## PA3801 – Ancillary SecYEG translocon subunit, Pseudomonas aeruginosa

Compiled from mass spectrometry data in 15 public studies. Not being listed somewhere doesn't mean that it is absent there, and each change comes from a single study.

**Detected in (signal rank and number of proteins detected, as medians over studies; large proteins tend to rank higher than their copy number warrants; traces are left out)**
intracellular in epithelial cells (Pseudomonas aeruginosa with Homo sapiens): #490 of 4200 (1 study)
cultured cells: #490 of 2800 (9 studies, middle half 330 to 1100)
cultured cells (Pseudomonas aeruginosa with Pseudomonas phage phiKZ): #550 of 3000 (2 studies, 240 to 870)
cultured cells (Pseudomonas aeruginosa with Pseudomonas phage WCHPA-P1): #1200 of 3400 (1 study)

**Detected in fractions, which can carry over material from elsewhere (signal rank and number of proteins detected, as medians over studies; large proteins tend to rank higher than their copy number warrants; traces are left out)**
cultured cells, soluble fraction: #330 of 2200 (1 study)
cultured cells, extracellular vesicles: #280 of 1500 (2 studies, 230 to 340)

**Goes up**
Pseudomonas aeruginosa clinical isolate LESB58 grown in cation-adjusted Mueller-Hinton broth; carbenicillin (4 h) vs untreated 4 h control: 2× (n=4)

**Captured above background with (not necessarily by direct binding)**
probe-labelled, biotin-enriched proteins from Pseudomonas aeruginosa PAO1 cells; heme probe IW02 vs DMSO: 2.7× (n=4)